**ybiU (Uncharacterized protein YbiU), Escherichia coli**

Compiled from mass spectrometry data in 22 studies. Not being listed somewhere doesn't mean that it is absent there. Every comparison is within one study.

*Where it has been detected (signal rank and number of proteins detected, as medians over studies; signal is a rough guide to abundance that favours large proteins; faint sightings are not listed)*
biofilm  no. 850 of 2100 (2 studies, 710 to 1000)
cultured cells (Escherichia coli with Escherichia virus T7)  no. 1200 of 2700 (1 study)
cultured cells  no. 1100 of 2200 (15 studies, middle half 940 to 1400)

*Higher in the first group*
Escherichia coli K12 cells recovered from titanium discs after 24 h | nanopillar surface NW-850-5 vs smooth titanium control surface | 1.6-fold (n=3)
Escherichia coli K-12 MG1655 cells grown in MOPS glucose minimal medium | aerobic vs anaerobic growth, wild type | 17-fold (n=3)
Escherichia coli K-12 MG1655 cultures | lon E240K suppressor vs rnpA49 parent, both at 30 C | 1.7-fold (n=2)
Escherichia coli K-12 MG1655 cultures | lon E240K suppressor vs rnpA49 parent, both at 40 C | 1.9-fold (n=2)
Escherichia coli K-12 MG1655 cultures | 5x rnpA49 amplification vs rnpA49 parent, both at 30 C | 2.3-fold (n=2)
Escherichia coli K-12 MG1655 cultures | 5x rnpA49 amplification vs rnpA49 parent, both at 40 C | 2.8-fold (n=2)

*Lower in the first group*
Escherichia coli K-12 cells | norvaline added vs no addition, editing-deficient IleRS with clpB deletion | 2.1-fold (n=4)
Escherichia coli K-12 cells | norvaline added vs no addition, editing-deficient IleRS | 2.1-fold (n=4)
Escherichia coli K-12 DH5α cells grown in M9LB medium | early stationary phase vs exponential phase | 1.4-fold (n=3)
Escherichia coli K-12 MG1655 cells grown in Gutnick minimal medium and nitrogen-starved for 24 h | sdsR deletion vs wild type | 1.5-fold (n=3)
Escherichia coli K-12 MG1655 cells grown in Gutnick minimal medium and nitrogen-starved for 24 h | hfq deletion vs wild type | 2.4-fold (n=3)